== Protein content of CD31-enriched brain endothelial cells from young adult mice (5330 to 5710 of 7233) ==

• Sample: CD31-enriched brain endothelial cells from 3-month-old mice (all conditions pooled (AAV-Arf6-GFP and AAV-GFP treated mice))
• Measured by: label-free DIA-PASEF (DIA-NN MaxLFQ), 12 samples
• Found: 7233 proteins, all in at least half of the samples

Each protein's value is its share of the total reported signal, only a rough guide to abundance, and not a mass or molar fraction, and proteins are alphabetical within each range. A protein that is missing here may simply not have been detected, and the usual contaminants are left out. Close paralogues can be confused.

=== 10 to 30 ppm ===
Abca5 (Cholesterol transporter ABCA5); Abi3 (ABI gene family member 3); Ablim2 (Actin-binding LIM protein 2); Adam15 (Disintegrin and metalloproteinase domain-containing protein 15); Adck5 (Uncharacterized aarF domain-containing protein kinase 5); Adcy5 (Adenylate cyclase type 5); Ag2 (Uncharacterized protein C11orf96 homolog); Agtrap (Type-1 angiotensin II receptor-associated protein); Akap10 (A-kinase anchor protein 10, mitochondrial); Akap7 (A-kinase anchor protein 7 isoform gamma); Akap9 (A-kinase anchor protein 9); Alkbh7 (Alpha-ketoglutarate-dependent dioxygenase alkB homolog 7, mitochondrial); Anapc7 (Anaphase-promoting complex subunit 7); Ankrd27 (Ankyrin repeat domain-containing protein 27); Ankrd28 (Serine/threonine-protein phosphatase 6 regulatory ankyrin repeat subunit A); Antkmt (Adenine nucleotide translocase lysine N-methyltransferase); Anxa8 (Annexin A8); Ap3s2 (AP-3 complex subunit sigma-2); Apc (Adenomatous polyposis coli protein); Aplp1 (Amyloid beta precursor like protein 1); Arfgap1 (ADP-ribosylation factor GTPase-activating protein 1); Arhgap26 (Rho GTPase-activating protein 26); Arl10 (ADP-ribosylation factor-like protein 10); Arl5a (ADP-ribosylation factor-like protein 5A); Armc9 (LisH domain-containing protein ARMC9); Arrb2 (Beta-arrestin-2); Asap1 (Arf-GAP with SH3 domain, ANK repeat and PH domain-containing protein 1).
Asap2 (Arf-GAP with SH3 domain, ANK repeat and PH domain-containing protein 2); Ascc2 (Activating signal cointegrator 1 complex subunit 2); Atp11b (Phospholipid-transporting ATPase IF); Atpaf2 (ATP synthase mitochondrial F1 complex assembly factor 2); Atrn (Attractin); Bche (Cholinesterase); Bcl7b (B-cell CLL/lymphoma 7 protein family member B); Bet1 (BET1 homolog); Bhmt (Betaine--homocysteine S-methyltransferase 1); Bloc1s4 (Biogenesis of lysosome-related organelles complex 1 subunit 4); Bmp2k (BMP-2-inducible protein kinase); Bnip3l (BCL2/adenovirus E1B 19 kDa protein-interacting protein 3-like); Borcs6 (BLOC-1-related complex subunit 6); Brd3 (Bromodomain-containing protein 3); Calcoco1 (Calcium-binding and coiled-coil domain-containing protein 1); Casp3 (Caspase-3); Castor2 (Cytosolic arginine sensor for mTORC1 subunit 2); Cbln3 (Cerebellin-3); Ccdc12 (Coiled-coil domain-containing protein 12); Ccdc25 (Coiled-coil domain-containing protein 25); Ccdc39 (Coiled-coil domain-containing protein 39); Ccs (Copper chaperone for superoxide dismutase); Cd180 (CD180 antigen); Cdc123 (Translation initiation factor eIF2 assembly protein); Cdc26 (Anaphase-promoting complex subunit CDC26); Cdc27 (Cell division cycle protein 27 homolog); Cdc40 (Pre-mRNA-processing factor 17).
Cdk2 (Cyclin-dependent kinase 2); Cep170 (Centrosomal protein of 170 kDa); Cep41 (Centrosomal protein of 41 kDa); Cers5 (Ceramide synthase 5); Cfap161 (Cilia- and flagella-associated protein 161); Chd1l (Chromodomain-helicase-DNA-binding protein 1-like); Chd8 (Chromodomain-helicase-DNA-binding protein 8); Chmp6 (Charged multivesicular body protein 6); Chn2 (Beta-chimaerin); Clcn7 (H(+)/Cl(-) exchange transporter 7); Cnot3 (CCR4-NOT transcription complex subunit 3); Cnot6l (CCR4-NOT transcription complex subunit 6-like); Coa5 (Cytochrome c oxidase assembly factor 5); Commd7 (COMM domain-containing protein 7); Commd9 (COMM domain-containing protein 9); Cox17 (Cytochrome c oxidase copper chaperone); Cplx1 (Complexin-1); Cpsf4 (Cleavage and polyadenylation specificity factor subunit 4); Csnk1e (Casein kinase I isoform epsilon); Ctbs (Di-N-acetylchitobiase); Ctnnd2 (Catenin delta-2); Custos (Protein CUSTOS); Cux1 (Homeobox protein cut-like 1); Cyp39a1 (24-hydroxycholesterol 7-alpha-hydroxylase); Cyth3 (Cytohesin-3); D3Ertd751e (UPF0462 protein C4orf33 homolog); Dbr1 (Lariat debranching enzyme).
Dcun1d2 (DCN1-like protein 2); Dcun1d3 (DCN1-like protein 3); Dcun1d5 (DCN1-like protein 5); Ddx41 (Probable ATP-dependent RNA helicase DDX41); Ddx52 (Probable ATP-dependent RNA helicase DDX52); Dennd5b (DENN domain-containing protein 5B); Dera (Deoxyribose-phosphate aldolase); Dgat1 (Diacylglycerol O-acyltransferase 1); Dlg4 (Disks large homolog 4); Dlgap1 (Disks large-associated protein 1); Dnaaf10 (Dynein axonemal assembly factor 10); Dnai1 (Dynein axonemal intermediate chain 1); Dnajc17 (DnaJ homolog subfamily C member 17); Dnajc30 (DnaJ homolog subfamily C member 30, mitochondrial); Dnmt3a (DNA (cytosine-5)-methyltransferase 3A); Drc3 (Dynein regulatory complex subunit 3); Dtd1 (D-aminoacyl-tRNA deacylase 1); Eef1akmt2 (EEF1A lysine methyltransferase 2); Eif2b1 (Translation initiation factor eIF2B subunit alpha); Eno4 (Enolase 4); Enpp6 (Glycerophosphocholine cholinephosphodiesterase ENPP6); Entpd2 (Ectonucleoside triphosphate diphosphohydrolase 2); Ep400 (E1A-binding protein p400); Epb41l4a (Band 4.1-like protein 4A); Epx (Eosinophil peroxidase); Ercc3 (General transcription and DNA repair factor IIH helicase/translocase subunit XPB); Exosc2 (Exosome complex component RRP4).
Fam120b (Constitutive coactivator of peroxisome proliferator-activated receptor gamma); Fam234b (Protein FAM234B); Fbxo38 (F-box only protein 38); Fbxo4 (F-box only protein 4); Fiz1 (Flt3-interacting zinc finger protein 1); Fndc3b (Fibronectin type III domain-containing protein 3B); Focad (Focadhesin); Frem1 (FRAS1-related extracellular matrix protein 1); Frmd5 (FERM domain-containing protein 5); Frmpd2 (FERM and PDZ domain-containing protein 2); Gabrd (Gamma-aminobutyric acid receptor subunit delta); Galnt16 (Polypeptide N-acetylgalactosaminyltransferase 16); Gas6 (Growth arrest-specific protein 6); Gemin5 (Gem-associated protein 5); Gga2 (ADP-ribosylation factor-binding protein GGA2); Ggps1 (Geranylgeranyl pyrophosphate synthase); Gid8 (Glucose-induced degradation protein 8 homolog); Glb1l (Beta-galactosidase-1-like protein); Gle1 (mRNA export factor GLE1); Gm11992 (Uncharacterized protein C7orf57 homolog); Gmpr (GMP reductase 1); Gnl3l (Guanine nucleotide-binding protein-like 3-like protein); Gopc (Golgi-associated PDZ and coiled-coil motif-containing protein); Gpt (Alanine aminotransferase 1); Grb10 (Growth factor receptor-bound protein 10); Grik2 (Glutamate receptor ionotropic, kainate 2); Grwd1 (Glutamate-rich WD repeat-containing protein 1).
Gtf2e2 (General transcription factor IIE subunit 2); Gtf2f1 (General transcription factor IIF subunit 1); Hal (Histidine ammonia-lyase); Hcls1 (Hematopoietic lineage cell-specific protein); Hdac11 (Histone deacetylase 11); Hectd3 (E3 ubiquitin-protein ligase HECTD3); Hgh1 (Protein HGH1 homolog); Hlcs (Biotin--protein ligase); Hmg20a (High mobility group protein 20A); Homer3 (Homer protein homolog 3); Hpf1 (Histone PARylation factor 1); Hscb (Iron-sulfur cluster co-chaperone protein HscB); Htra1 (Serine protease HTRA1); Hycc2 (Hyccin 2); Ids (Iduronate 2-sulfatase); Ifi211 (Interferon-activable protein 211); Ift57 (Intraflagellar transport protein 57 homolog); Ikbkg (NF-kappa-B essential modulator); Inip (SOSS complex subunit C); Inpp5b (Type II inositol 1,4,5-trisphosphate 5-phosphatase); Itpripl1 (Inositol 1,4,5-trisphosphate receptor-interacting protein-like 1); Ivns1abp (Influenza virus NS1A-binding protein homolog); Kalrn (Kalirin); Katnb1 (Katanin p80 WD40 repeat-containing subunit B1); Kbtbd2 (Kelch repeat and BTB domain-containing protein 2); Kcna2 (Potassium voltage-gated channel subfamily A member 2); Khnyn (Protein KHNYN).
Kiaa0319l (Dyslexia-associated protein KIAA0319-like protein); Kiaa0513 (Uncharacterized protein KIAA0513); Ksr1 (Kinase suppressor of Ras 1); L3hypdh (Trans-L-3-hydroxyproline dehydratase); L3mbtl3 (Lethal(3)malignant brain tumor-like protein 3); Ldlrap1 (Low density lipoprotein receptor adapter protein 1); Letmd1 (LETM1 domain-containing protein 1); Lgi1 (Leucine-rich glioma-inactivated protein 1); Lias (Lipoyl synthase, mitochondrial); Limd2 (LIM domain-containing protein 2); Lmbrd2 (G-protein coupled receptor-associated protein LMBRD2); Lpin1 (Phosphatidate phosphatase LPIN1); Lyar (Cell growth-regulating nucleolar protein); Mad2l1bp (MAD2L1-binding protein); Mapkapk5 (MAP kinase-activated protein kinase 5); Mau2 (MAU2 chromatid cohesion factor homolog); Mcm4 (DNA replication licensing factor MCM4); Mgrn1 (E3 ubiquitin-protein ligase MGRN1); Mia (Melanoma-derived growth regulatory protein); Mid1 (E3 ubiquitin-protein ligase Midline-1); Mif4gd (MIF4G domain-containing protein); Mindy2 (Ubiquitin carboxyl-terminal hydrolase MINDY-2); Mphosph8 (M-phase phosphoprotein 8); Mre11 (Double-strand break repair protein MRE11); Mrpl1 (Large ribosomal subunit protein uL1m); Mrpl18 (Large ribosomal subunit protein uL18m); Mrps11 (Small ribosomal subunit protein uS11m).
Mrps12 (Small ribosomal subunit protein uS12m); Mrps21 (Small ribosomal subunit protein bS21m); Mrps26 (Small ribosomal subunit protein mS26); Mrto4 (mRNA turnover protein 4 homolog); Msrb3 (Methionine-R-sulfoxide reductase B3, mitochondrial); Mtfmt (Methionyl-tRNA formyltransferase, mitochondrial); Mthfd2l (Bifunctional methylenetetrahydrofolate dehydrogenase/cyclohydrolase 2, mitochondrial); Mtmr3 (Phosphatidylinositol-3,5-bisphosphate 3-phosphatase MTMR3); Myo10 (Unconventional myosin-X); Myo5b (Unconventional myosin-Vb); Myo9a (Unconventional myosin-IXa); Myo9b (Unconventional myosin-IXb); Naa30 (N-alpha-acetyltransferase 30); Ncbp3 (Nuclear cap-binding protein subunit 3); Nccrp1 (F-box only protein 50); Neb (Nebulin); Nefh (Neurofilament heavy polypeptide); Negr1 (Neuronal growth regulator 1); Nek5 (Serine/threonine-protein kinase Nek5); Neu2 (Sialidase-2); Nip7 (60S ribosome subunit biogenesis protein NIP7 homolog); Nme7 (Nucleoside diphosphate kinase homolog 7); Nmnat3 (Nicotinamide/nicotinic acid mononucleotide adenylyltransferase 3); Noc2l (Nucleolar complex protein 2 homolog); Nod1 (Nucleotide-binding oligomerization domain-containing protein 1); Nsmce1 (Non-structural maintenance of chromosomes element 1 homolog); Nt5e (5'-nucleotidase).
Nudt13 (NAD(P)H pyrophosphatase NUDT13, mitochondrial); Oas2 (2'-5'-oligoadenylate synthase 2); Ormdl3 (ORM1-like protein 3); Osbpl5 (Oxysterol-binding protein-related protein 5); Pacrg (Parkin coregulated gene protein homolog); Pam (Peptidyl-glycine alpha-amidating monooxygenase); Pank2 (Pantothenate kinase 2, mitochondrial); Parg (Poly(ADP-ribose) glycohydrolase); Parp14 (Protein mono-ADP-ribosyltransferase PARP14); Parp4 (Protein mono-ADP-ribosyltransferase PARP4); Patl1 (Protein PAT1 homolog 1); Paxbp1 (PAX3- and PAX7-binding protein 1); Pcdh1 (Protocadherin 1); Pcm1 (Pericentriolar material 1 protein); Pde1a (Dual specificity calcium/calmodulin-dependent 3',5'-cyclic nucleotide phosphodiesterase 1A); Pde3a (cGMP-inhibited 3',5'-cyclic phosphodiesterase 3A); Pde8a (High affinity cAMP-specific and IBMX-insensitive 3',5'-cyclic phosphodiesterase 8A); Pecr (Peroxisomal trans-2-enoyl-CoA reductase); Pelo (Protein pelota homolog); Pex19 (Peroxisomal biogenesis factor 19); Pfkfb2 (6-phosphofructo-2-kinase/fructose-2,6-bisphosphatase 2); Phactr2 (Phosphatase and actin regulator); Phax (Phosphorylated adapter RNA export protein); Pick1 (PRKCA-binding protein); Pigb (GPI alpha-1,2-mannosyltransferase 3); Pip4p2 (Type 2 phosphatidylinositol 4,5-bisphosphate 4-phosphatase); Pip5k1c (Phosphatidylinositol 4-phosphate 5-kinase type-1 gamma).
Plekha6 (Pleckstrin homology domain-containing family A member 6); Plekhf2 (Pleckstrin homology domain-containing family F member 2); Plekhg3 (Pleckstrin homology domain-containing family G member 3); Pno1 (RNA-binding protein PNO1); Pnpla7 (Patatin-like phospholipase domain-containing protein 7); Ppil4 (Peptidyl-prolyl cis-trans isomerase-like 4); Ppm1b (Protein phosphatase 1B); Ppm1d (Protein phosphatase 1D); Ppp1r13b (Apoptosis-stimulating of p53 protein 1); Ppp1r18 (Phostensin); Ppp1r37 (Protein phosphatase 1 regulatory subunit 37); Prelp (Prolargin); Prg2 (Bone marrow proteoglycan); Prss34 (Mast cell protease-11); Psme4 (Proteasome activator complex subunit 4); Ptges (Prostaglandin E synthase); Ptp4a2 (Protein tyrosine phosphatase type IVA 2); Ptpn13 (Tyrosine-protein phosphatase non-receptor type 13); Ptprz1 (Receptor-type tyrosine-protein phosphatase zeta); Ptrh1 (Probable peptidyl-tRNA hydrolase); Pts (6-pyruvoyl tetrahydrobiopterin synthase); Pwp1 (Periodic tryptophan protein 1 homolog); Pycard (Apoptosis-associated speck-like protein containing a CARD); Q8BN57 (Protein C3orf33 homolog); Q9CRC3 (UPF0235 protein C15orf40 homolog); Rab27a (Ras-related protein Rab-27A); Rab28 (Ras-related protein Rab-28).
Rab29 (Ras-related protein Rab-7L1); Rab32 (Ras-related protein Rab-32); Ranbp9 (Ran-binding protein 9); Rasa3 (Ras GTPase-activating protein 3); Rbpj (Recombining binding protein suppressor of hairless); Reps1 (RalBP1-associated Eps domain-containing protein 1); Retsat (All-trans-retinol 13,14-reductase); Rgs6 (Regulator of G-protein signaling 6); Rgs7 (Regulator of G-protein signaling 7); Rhbdf2 (Inactive rhomboid protein 2); Rif1 (Telomere-associated protein RIF1); Rin3 (Ras and Rab interactor 3); Ring1 (E3 ubiquitin-protein ligase RING1); Rit1 (GTP-binding protein Rit1); Rnf170 (E3 ubiquitin-protein ligase RNF170); Rpgr (X-linked retinitis pigmentosa GTPase regulator); Rpp40 (Ribonuclease P protein subunit p40); Rrp12 (RRP12-like protein); Rtl8b (CAAX box 1 homolog A (Human)); Sap130 (Histone deacetylase complex subunit SAP130); Sat2 (Thialysine N-epsilon-acetyltransferase); Scaf8 (SR-related and CTD-associated factor 8); Scap (Sterol regulatory element-binding protein cleavage-activating protein); Scarf1 (Scavenger receptor class F member 1); Scn1b (Sodium channel regulatory subunit beta-1); Scoc (Short coiled-coil protein); Sdf4 (45 kDa calcium-binding protein).
Selenos (Selenoprotein S); Sez6l2 (Seizure 6-like protein 2); Sft2d3 (Vesicle transport protein SFT2C); Sgk3 (Serine/threonine-protein kinase Sgk3); Shroom4 (Protein Shroom4); Sin3b (Paired amphipathic helix protein Sin3b); Sipa1l3 (Signal-induced proliferation-associated 1-like protein 3); Sirt1 (NAD-dependent protein deacetylase sirtuin-1); Sirt3 (NAD-dependent protein deacetylase sirtuin-3); Slc25a14 (Brain mitochondrial carrier protein 1); Slc25a17 (Peroxisomal membrane protein PMP34); Slc26a2 (Sulfate transporter); Slc39a12 (Zinc transporter ZIP12); Slc52a3 (Solute carrier family 52, riboflavin transporter, member 3); Slc7a8 (Large neutral amino acids transporter small subunit 2); Slc8a2 (Sodium/calcium exchanger 2); Slc9a1 (Sodium/hydrogen exchanger 1); Slco2b1 (Solute carrier organic anion transporter family member 2B1); Smad5 (Mothers against decapentaplegic homolog 5); Smyd3 (Histone-lysine N-methyltransferase SMYD3); Snx15 (Sorting nexin-15); Sowahc (Ankyrin repeat domain-containing protein SOWAHC); Spg11 (Spatacsin); Srpk2 (SRSF protein kinase 2); Srr (Serine racemase); St3gal5 (Lactosylceramide alpha-2,3-sialyltransferase); Stambp (STAM-binding protein).
Ston2 (Stonin-2); Suz12 (Polycomb protein Suz12); SWISS-PROT:Q14525; SWISS-PROT:Q6KB66-1; SWISS-PROT:Q9N2I2; Taf6 (Transcription initiation factor TFIID subunit 6); Taok2 (Serine/threonine-protein kinase TAO2); Tasor (Protein TASOR); Tatdn1 (Deoxyribonuclease TATDN1); Tbc1d14 (TBC1 domain family member 14); Tcf25 (Ribosome quality control complex subunit TCF25); Tcp11l1 (T-complex protein 11-like protein 1); Tctn2 (Tectonic-2); Terf2ip (Telomeric repeat-binding factor 2-interacting protein 1); Tgfbrap1 (Transforming growth factor-beta receptor-associated protein 1); Thada (tRNA (32-2'-O)-methyltransferase regulator THADA); Thap11 (THAP domain-containing protein 11); Tjp3 (Tight junction protein ZO-3); Tm7sf3 (Transmembrane 7 superfamily member 3); Tmco3 (Transmembrane and coiled-coil domain-containing protein 3); Tmem143 (Transmembrane protein 143); Tmem175 (Endosomal/lysosomal proton channel TMEM175); Traf6 (TNF receptor-associated factor 6); Triap1 (TP53-regulated inhibitor of apoptosis 1); Trmt11 (tRNA (guanine(10)-N(2))-methyltransferase TRMT11); Trmt6 (tRNA (adenine(58)-N(1))-methyltransferase non-catalytic subunit TRM6); Tsc2 (Tuberin).
Tspan31 (Tetraspanin-31); Tspan6 (Tetraspanin-6); Ttc28 (Tetratricopeptide repeat protein 28); Ttc7a (Tetratricopeptide repeat protein 7A); Ube2j1 (Ubiquitin-conjugating enzyme E2 J1); Ube3b (Ubiquitin-protein ligase E3B); Ubl4a (Ubiquitin-like protein 4A); Ubr2 (E3 ubiquitin-protein ligase UBR2); Usp18 (Ubl carboxyl-terminal hydrolase 18); Usp30 (Ubiquitin carboxyl-terminal hydrolase 30); Usp46 (Ubiquitin carboxyl-terminal hydrolase 46); Utp3 (Something about silencing protein 10); Vps13b (Intermembrane lipid transfer protein VPS13B); Vrk2 (Serine/threonine-protein kinase VRK2); Wac (WW domain-containing adapter protein with coiled-coil); Wapl (Wings apart-like protein homolog); Washc3 (WASH complex subunit 3); Wdfy1 (WD repeat and FYVE domain-containing protein 1); Wdr45 (WD repeat domain phosphoinositide-interacting protein 4); Wdr72 (WD repeat-containing protein 72); Wiz (Protein Wiz); Xpr1 (Solute carrier family 53 member 1); Xylt2 (Xylosyltransferase 2); Yeats2 (YEATS domain-containing protein 2); Ythdf1/Ythdf3/Ythdf2 (YTH domain-containing family protein 1); Zc3hc1 (Zinc finger C3HC-type protein 1); Zfand6 (AN1-type zinc finger protein 6).
Zfyve1 (Zinc finger FYVE domain-containing protein 1); Znf787 (Zinc finger protein 787); Zpr1 (Zinc finger protein ZPR1).